Sus scrofa A0A4X1VYT5 – Ferritin

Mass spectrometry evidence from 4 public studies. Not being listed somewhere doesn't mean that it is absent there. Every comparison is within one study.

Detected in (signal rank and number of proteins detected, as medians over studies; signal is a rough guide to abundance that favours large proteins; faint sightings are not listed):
- feces (microbial community with Sus scrofa domesticus)	#26 of 160 (1 study)
- vocal fold	#750 of 1600 (1 study)
- pituitary gland	#3600 of 6400 (1 study)

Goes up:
- backfat of Ningxiang barrow pigs; 240 days vs 60 days of age: 1.5x (n=3)